## Caenorhabditis elegans CELE_W05B5.1 – Uncharacterized protein [F5GUG6]

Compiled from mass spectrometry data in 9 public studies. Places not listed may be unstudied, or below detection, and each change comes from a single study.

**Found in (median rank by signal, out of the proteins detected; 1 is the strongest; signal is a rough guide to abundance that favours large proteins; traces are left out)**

• whole organism; #1700 of 4000 (4 studies, 1400 to 2800)
• whole body; #2200 of 4900 (2 studies, 2200 to 2300)
• whole animal; #2400 of 5200 (2 studies, 2200 to 2600)
• young adult; #3300 of 5400 (1 study)

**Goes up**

• whole adult C. elegans worms | day 15 vs day 1 of adulthood, wild type | 1.5-fold (n=4)
• 1-day-old adult Caenorhabditis elegans wild-type worms | cisplatin (300 ug/ml, 6 h) vs untreated | 1.8-fold (n=4)